Rattus norvegicus Erythrocyte protein band 4.1-like 4a (Epb41l4a)

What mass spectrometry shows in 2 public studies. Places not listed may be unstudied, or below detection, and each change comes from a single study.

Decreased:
- 1 day of differentiation vs undifferentiated myoblasts — membrane-enriched fraction of rat L6 myoblast cell line differentiated into myotubes — 1.3× (n=3)
- 3 days of differentiation vs undifferentiated myoblasts — membrane-enriched fraction of rat L6 myoblast cell line differentiated into myotubes — 2.5× (n=3)
- 7-day myotubes vs undifferentiated myoblasts — membrane-enriched fraction of rat L6 myoblast cell line differentiated into myotubes — 3.3× (n=3)

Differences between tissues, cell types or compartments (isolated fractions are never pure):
- nucleus vs total lysate — Rattus norvegicus INS-1E cells — 4.9× higher (n=3)